# non-specific serine/threonine protein kinase (WNK2) in Sus scrofa

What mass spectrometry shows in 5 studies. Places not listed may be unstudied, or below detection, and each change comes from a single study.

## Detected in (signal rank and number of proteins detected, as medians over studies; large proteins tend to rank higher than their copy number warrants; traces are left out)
- oocytes; no. 720 of 1700 (1 study)
- caudate nucleus; no. 2100 of 5100 (1 study)
- cerebral cortex; no. 2200 of 4600 (1 study)
- endometrium; no. 2800 of 5100 (1 study)
- pituitary gland; no. 4100 of 6400 (1 study)
- pancreatic ductal organoids; no. 4800 of 8300 (1 study)